**Protein sda1 (sda1), Schizosaccharomyces pombe**

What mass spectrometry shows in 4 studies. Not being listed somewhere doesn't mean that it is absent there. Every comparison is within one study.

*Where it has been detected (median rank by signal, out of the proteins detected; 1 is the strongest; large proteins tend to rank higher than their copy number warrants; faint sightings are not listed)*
* cultured cells; rank 1500 of 3000 (2 studies, 1400 to 1500)

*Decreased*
* phosphate-free medium for 4 h vs before starvation, in Schizosaccharomyces pombe whole-cell lysates: 2x
* phosphate-free medium for 8 h vs before starvation, in Schizosaccharomyces pombe whole-cell lysates: 3.9x
* phosphate-free medium for 12 h vs before starvation, in Schizosaccharomyces pombe whole-cell lysates: 3.8x
* phosphate-free medium for 24 h vs before starvation, in Schizosaccharomyces pombe whole-cell lysates: 2.9x
* phosphate starvation for 12 h vs phosphate-replete medium, in culture medium of Schizosaccharomyces pombe cells grown in defined synthetic medium for 12 h: 2.6x (n=3)